# Mus musculus Gfm1 (Elongation factor G, mitochondrial) [Q8K0D5] (entries 1 to 213 of 426)

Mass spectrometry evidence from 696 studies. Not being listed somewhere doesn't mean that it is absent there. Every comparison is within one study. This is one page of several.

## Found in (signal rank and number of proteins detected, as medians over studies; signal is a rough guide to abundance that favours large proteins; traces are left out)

  NSC-34 cells: rank 140 of 6300 (1 study)
  KP-1 cells: rank 160 of 3600 (1 study)
  N9 microglia: rank 270 of 6300 (1 study)
  colon epithelium (Mus musculus with Citrobacter rodentium): rank 320 of 6300 (1 study)
  KPK cells: rank 270 of 3700 (1 study)
  E0771 cells: rank 370 of 6000 (1 study)
  diaphragm: rank 500 of 6100 (1 study)
  B16 cells: rank 520 of 5600 (1 study)
  left ventricle: rank 470 of 4600 (7 studies, 170 to 580)
  heart infarct border zone: rank 410 of 2900 (1 study)
  LLC cells: rank 560 of 5500 (1 study)
  left atrium: rank 550 of 5300 (2 studies, 490 to 610)
  γδT17 cells: rank 610 of 6100 (1 study)
  muscle satellite cells: rank 410 of 2700 (1 study)
  right ventricle: rank 560 of 4800 (4 studies, 390 to 700)
  right atrium: rank 620 of 5500 (2 studies, 570 to 660)
  heart left ventricle: rank 420 of 2500 (8 studies, middle half 380 to 500)
  MH22a cells: rank 680 of 6300 (1 study)
  mIMCD-3 cells: rank 620 of 5100 (2 studies, 480 to 770)
  kidney tubules: rank 700 of 6100 (2 studies, 650 to 740)
  spinal cord neural stem cells: rank 670 of 5400 (1 study)
  heart: rank 540 of 3400 (36 studies, middle half 430 to 650)
  gastric epithelial cells: rank 610 of 4400 (1 study)
  colon epithelial cells: rank 640 of 4700 (5 studies, 550 to 880)
  lymph node T cells: rank 790 of 7000 (1 study)
  B16-F10 cells: rank 820 of 7400 (1 study)
  Neuro-2a cells: rank 690 of 5200 (4 studies, 480 to 1100)
  cardiomyocytes: rank 380 of 1600 (4 studies, 200 to 620)
  dorsal root ganglion: rank 880 of 7900 (3 studies, 830 to 940)
  ML-1 cells: rank 830 of 7000 (1 study)
  Y1 cells: rank 600 of 3400 (1 study)
  immortalized bone marrow-derived macrophages: rank 780 of 5100 (3 studies, 630 to 1100)
  primary myoblasts: rank 800 of 5000 (2 studies, 570 to 1000)
  brown adipose tissue: rank 750 of 4300 (11 studies, middle half 480 to 820)
  LM3 cells: rank 870 of 5800 (1 study)
  IMG microglial cells: rank 1000 of 7700 (2 studies, 890 to 1200)
  Th2 cells: rank 980 of 7200 (2 studies, 560 to 1400)
  kidney medullary cells: rank 750 of 4200 (1 study)
  Ba/F3 cells: rank 870 of 4900 (3 studies, 790 to 1100)
  muscle-tendon junction: rank 720 of 3400 (1 study)
  hematopoietic progenitor cells: rank 1000 of 6600 (1 study)
  intestinal organoids: rank 850 of 4600 (3 studies, 730 to 1300)
  blood progenitor cells: rank 1200 of 8300 (1 study)
  activated CD4+ T cells: rank 860 of 4600 (2 studies, 560 to 1200)
  MEF cells: rank 920 of 5100 (1 study)
  intestinal epithelial cells: rank 1100 of 7300 (1 study)
  osteoclasts: rank 760 of 3400 (1 study)
  cortical astrocytes: rank 1100 of 6500 (1 study)
  thalamus: rank 1200 of 8800 (1 study)
  late 2-cell embryo: rank 950 of 5200 (2 studies, 900 to 1000)
  hepatocytes: rank 830 of 3900 (5 studies, 640 to 1100)
  late 1-cell embryo: rank 970 of 5200 (2 studies, 880 to 1000)
  cardiac outflow tract: rank 1100 of 6200 (1 study)
  spinal cord stem cell cultures: rank 950 of 4900 (1 study)
  immortalized macrophages: rank 800 of 3400 (2 studies, 750 to 850)
  adipose tissue: rank 1100 of 6500 (1 study)
  embryonic stem cells: rank 970 of 5000 (25 studies, middle half 800 to 1200)
  muscle: rank 820 of 3500 (2 studies, 720 to 910)
  MII oocytes: rank 1000 of 5200 (3 studies, 830 to 1100)
  J774A.1 cells: rank 1100 of 5900 (1 study)
  retinal progenitor cells: rank 980 of 4700 (1 study)
  hepatoma cells: rank 1300 of 8600 (1 study)
  pluripotent stem cells: rank 1200 of 7000 (1 study)
  Th17 cells: rank 970 of 4600 (2 studies, 870 to 1100)
  skeletal muscle fibers: rank 620 of 1800 (1 study)
  fibroblasts: rank 1100 of 6400 (2 studies, 1000 to 1200)
  MIN6 cells: rank 1100 of 5600 (2 studies, 1000 to 1200)
  kidney: rank 1000 of 4800 (28 studies, middle half 790 to 1200)
  somites: rank 1300 of 7500 (1 study)
  Pfa1 cells: rank 940 of 4100 (1 study)
  activated splenocytes: rank 1100 of 5000 (1 study)
  neuroblastoma tumor: rank 1400 of 8200 (2 studies, 1100 to 1600)
  embryo: rank 1100 of 5400 (2 studies)
  T-cell blasts: rank 960 of 4100 (1 study)
  RAW264.7 cells: rank 1100 of 5100 (4 studies, 770 to 1100)
  blastocyst: rank 1000 of 4300 (4 studies, 820 to 1300)
  activated B cells: rank 1300 of 7800 (2 studies, 1100 to 1600)
  small intestine epithelium: rank 1000 of 4200 (2 studies, 850 to 1100)
  Hoxb8-FL cells: rank 790 of 2600 (1 study)
  rectus femoris muscle: rank 810 of 2700 (1 study)
  gastruloids: rank 1100 of 5000 (1 study)
  BV-2 cells: rank 1200 of 6100 (4 studies, 960 to 2300)
  cytotoxic T cells: rank 1300 of 6600 (5 studies, 1200 to 1500)
  anterior presomitic mesoderm: rank 1400 of 7500 (1 study)
  4-cell embryo: rank 970 of 3600 (2 studies, 900 to 1000)
  soleus muscle: rank 1100 of 4500 (6 studies, 700 to 1200)
  NIH-3T3 cells: rank 1100 of 4300 (9 studies, middle half 830 to 1200)
  C2C12 cells: rank 1300 of 6100 (2 studies, 1200 to 1300)
  jejunum: rank 1200 of 5400 (3 studies, 1000 to 1700)
  forebrain: rank 1400 of 7600 (1 study)
  liver: rank 1100 of 4800 (84 studies, middle half 820 to 1400)
  lung fibroblasts: rank 1400 of 7100 (1 study)
  pre-B cells: rank 920 of 3100 (1 study)
  posterior presomitic mesoderm: rank 1400 of 7400 (1 study)
  mixed forebrain culture: rank 970 of 3300 (1 study)
  8-cell embryo: rank 1100 of 3900 (2 studies, 1000 to 1100)
  midbrain: rank 1200 of 5100 (1 study)
  extensor digitorum longus muscle: rank 1000 of 3400 (2 studies, 840 to 1200)
  MutuDC cells: rank 1400 of 6400 (1 study)
  MPC3 cells: rank 870 of 2500 (1 study)
  head: rank 1300 of 5800 (1 study)
  intestine: rank 1300 of 6000 (4 studies, 710 to 3800)
  CLU177 cells: rank 1100 of 4100 (1 study)
  iKras PDAC cells: rank 1300 of 5100 (1 study)
  quadriceps muscle: rank 1000 of 3100 (3 studies, 640 to 1300)
  Purkinje cells: rank 940 of 2600 (1 study)
  CT26 cells: rank 840 of 2100 (1 study)
  C2C12 myotubes: rank 1100 of 3800 (3 studies, 990 to 2100)
  preCFU-E bone marrow progenitors: rank 1300 of 4400 (1 study)
  RAW264.7 cells (Mus musculus with Streptococcus suis): rank 1000 of 2800 (1 study)
  embryonic fibroblasts: rank 1400 of 5500 (23 studies, middle half 990 to 1800)
  GT1-7 cells: rank 1200 of 3700 (1 study)
  NCU10K cells: rank 1200 of 3600 (1 study)
  podocytes: rank 1500 of 5500 (2 studies, 1400 to 1600)
  macrophages: rank 1500 of 5500 (2 studies, 1300 to 1600)
  oocytes: rank 1200 of 3600 (5 studies, 310 to 1600)
  skeletal muscle: rank 1200 of 3300 (15 studies, middle half 720 to 1400)
  BMA3.1A7 cells: rank 1500 of 5500 (1 study)
  RIL-175 cells: rank 890 of 1900 (1 study)
  tendon: rank 1200 of 3600 (1 study)
  cancer-associated fibroblasts: rank 1500 of 5500 (1 study)
  prefrontal cortex: rank 1500 of 5600 (4 studies, 1300 to 1600)
  CD8+ T cells: rank 1700 of 6500 (15 studies, middle half 1200 to 2200)
  AML cells: rank 1500 of 5600 (1 study)
  lymph node fibroblastic reticular cells: rank 1100 of 2800 (1 study)
  tenocytes: rank 1700 of 6200 (1 study)
  tibialis anterior muscle: rank 1100 of 2500 (2 studies, 860 to 1200)
  cortical neurons (Mus musculus with West Nile virus): rank 1500 of 4800 (1 study)
  reticulocytes: rank 1100 of 2700 (1 study)
  triceps brachii muscle: rank 960 of 2000 (1 study)
  full-grown oocytes: rank 1200 of 3200 (2 studies, 1100 to 1300)
  Pfa1 embryonic fibroblasts: rank 940 of 1900 (1 study)
  reprogrammed hepatocytes: rank 1300 of 3800 (1 study)
  small intestine: rank 1700 of 6000 (2 studies, 1600 to 1700)
  glomeruli: rank 2100 of 9700 (1 study)
  1-cell embryo: rank 1100 of 2500 (1 study)
  bone marrow: rank 1700 of 6200 (3 studies, 1300 to 2500)
  bEnd.3 cells: rank 1600 of 5300 (2 studies, 1300 to 1900)
  thymus: rank 1900 of 7800 (3 studies, 880 to 2100)
  liver sinusoidal endothelial cells: rank 1700 of 6500 (1 study)
  gastrocnemius muscle: rank 1300 of 3400 (5 studies, 920 to 1700)
  alveolar macrophages: rank 1400 of 4000 (1 study)
  primary hepatocytes: rank 1500 of 4900 (2 studies, 1300 to 1800)
  spleen: rank 1800 of 6600 (11 studies, middle half 1400 to 2500)
  nucleus accumbens: rank 1600 of 5400 (1 study)
  glomerulus: rank 1400 of 4200 (3 studies, 1400 to 3700)
  proximal colon: rank 1700 of 5900 (1 study)
  colon: rank 1800 of 6100 (6 studies, 890 to 2000)
  ileum: rank 1800 of 6100 (1 study)
  morula: rank 1500 of 4300 (2 studies, 1100 to 1800)
  small cell lung cancer cells: rank 1700 of 5700 (1 study)
  large intestine: rank 2000 of 7300 (1 study)
  bone marrow-derived macrophages: rank 1800 of 6100 (9 studies, middle half 1300 to 2500)
  T cells: rank 1800 of 6100 (3 studies, 900 to 2700)
  Hoxb8 progenitor cells: rank 1600 of 4800 (1 study)
  dentate gyrus: rank 1600 of 4700 (1 study)
  stomach: rank 2000 of 7700 (3 studies, 1600 to 3000)
  lineage-negative bone marrow cells: rank 1500 of 4000 (1 study)
  B cells: rank 1900 of 6800 (2 studies, 760 to 3100)
  distal colon: rank 1800 of 6000 (1 study)
  subcutaneous adipose tissue: rank 2200 of 8700 (1 study)
  colon absorptive progenitor cells: rank 970 of 1600 (1 study)
  naive CD4+ T cells: rank 1500 of 4200 (2 studies, 1200 to 1800)
  pancreatic cancer cells: rank 2000 of 7100 (1 study)
  2-cell embryo: rank 1100 of 2200 (1 study)
  cerebral cortex: rank 1800 of 5600 (12 studies, middle half 1600 to 2300)
  spermatogonia: rank 1900 of 5900 (2 studies, 1300 to 2500)
  hippocampal neurons: rank 2100 of 7300 (2 studies, 1900 to 2300)
  AML12 cells: rank 1600 of 4100 (3 studies, 1300 to 1800)
  colon crypt stem cells: rank 990 of 1600 (1 study)
  cultured hippocampal neurons: rank 1700 of 4400 (1 study)
  bone marrow pro/pre-B cells: rank 1600 of 4200 (1 study)
  flexor digitorum brevis muscle: rank 1000 of 1700 (1 study)
  bone marrow-derived dendritic cells (Mus musculus with Murine coronavirus): rank 1300 of 2600 (1 study)
  neural stem cells: rank 1500 of 3600 (4 studies, 920 to 2200)
  activated T cells: rank 1200 of 2300 (1 study)
  cortico-hippocampal neurons: rank 1600 of 3800 (1 study)
  CGR8 cells: rank 2000 of 6000 (1 study)
  ovary: rank 2200 of 6900 (2 studies, 1600 to 2700)
  pancreatic epithelial cells: rank 1900 of 5400 (1 study)
  mini-oocytes: rank 2000 of 6000 (1 study)
  gonadal white adipocytes: rank 2300 of 7600 (1 study)
  astrocytes: rank 2100 of 6800 (2 studies, 2100 to 2200)
  CD4+ T cells: rank 2200 of 7100 (7 studies, 1000 to 3700)
  Hoxb8-derived macrophages: rank 1900 of 5100 (2 studies)
  lung tumor-derived cells: rank 1100 of 1800 (1 study)
  spleen B cells: rank 2000 of 5900 (2 studies, 1800 to 2300)
  preosteoclasts: rank 2000 of 5600 (1 study)
  C2C12 myoblasts: rank 1100 of 1700 (1 study)
  colon enterocytes: rank 1000 of 1500 (1 study)
  cortical cultures (Mus musculus with Human alphaherpesvirus 1): rank 1700 of 4100 (1 study)
  preMegE bone marrow progenitors: rank 1800 of 4200 (1 study)
  cerebellum: rank 2100 of 6000 (7 studies, 1500 to 3300)
  lung adenocarcinoma cells: rank 2000 of 5500 (1 study)
  lung: rank 2200 of 6300 (14 studies, middle half 1700 to 3100)
  cortical neurons: rank 2000 of 5500 (7 studies, 990 to 3200)
  kidney glomerulus: rank 2600 of 8800 (1 study)
  oocytes and preimplantation embryos: rank 1400 of 2600 (1 study)
  hippocampal slice culture: rank 1200 of 1800 (1 study)
  brain: rank 2000 of 5100 (39 studies, middle half 1600 to 2300)
  round spermatids: rank 2400 of 7000 (1 study)
  blood plasma: rank 1400 of 2400 (1 study)
  testis: rank 2400 of 7200 (5 studies, 1300 to 3300)
  gonadal adipose tissue: rank 2300 of 6400 (1 study)
  muscle stem cells: rank 2200 of 5900 (2 studies, 1400 to 3100)
  bone marrow-derived dendritic cells: rank 1600 of 2900 (2 studies, 1300 to 1800)
  mesangial cells: rank 1700 of 3500 (1 study)
  natural killer cells: rank 2000 of 4600 (2 studies, 1900 to 2100)
  thoracic aorta: rank 2600 of 7900 (1 study)
  embryo head: rank 2600 of 7400 (1 study)
  cecum: rank 2000 of 4200 (1 study)
  ventral tegmental area: rank 1700 of 3200 (1 study)
  colon (Mus musculus with Citrobacter rodentium): rank 2100 of 4700 (1 study)